# BT_1494 – Fer4_19 domain-containing protein, Bacteroides thetaiotaomicron

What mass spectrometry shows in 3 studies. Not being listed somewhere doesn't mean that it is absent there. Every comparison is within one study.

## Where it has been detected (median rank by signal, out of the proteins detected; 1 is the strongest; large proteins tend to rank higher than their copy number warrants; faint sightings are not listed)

* cultured cells (Bacteroides thetaiotaomicron with Agathobacter rectalis); no. 700 of 2000 (1 study)
* cultured cells; no. 860 of 2000 (3 studies, 830 to 1400)

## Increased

* egg-white protein vs glucose as sole carbon source, in Bacteroides thetaiotaomicron VPI-5482 cultures in minimal medium: 2.5-fold (n=3)
* egg-white protein vs yeast protein as sole carbon source, in Bacteroides thetaiotaomicron VPI-5482 cultures in minimal medium: 2.6-fold (n=4)
* BT1221 (G6PDH) deletion vs wild type, in whole cells of Bacteroides thetaiotaomicron VPI-5482: 5-fold (n=6)
* rokA (glucokinase) deletion vs wild type, in whole cells of Bacteroides thetaiotaomicron VPI-5482: 4.7-fold (n=5)
* rokA deletion in ppGpp0 background vs ppGpp0 alone, in whole cells of Bacteroides thetaiotaomicron VPI-5482: 2.1-fold (n=6)